**5578794 (Uncharacterized protein) in Aedes aegypti**

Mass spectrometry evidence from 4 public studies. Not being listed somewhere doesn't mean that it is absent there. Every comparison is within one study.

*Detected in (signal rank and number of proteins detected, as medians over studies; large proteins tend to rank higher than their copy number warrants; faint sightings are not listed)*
* Aag-2 cells (Aedes aegypti with Chikungunya virus)	no. 64 of 1300 (1 study)
* Aag-2 cells	no. 69 of 1400 (1 study)
* testis (Aedes aegypti with Wolbachia pipientis)	no. 150 of 2400 (1 study)
* midgut	no. 470 of 2900 (1 study)
* adult female	no. 310 of 450 (1 study)

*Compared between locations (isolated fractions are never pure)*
* early embryo vs testis — Aedes aegypti — 37× lower (n=3)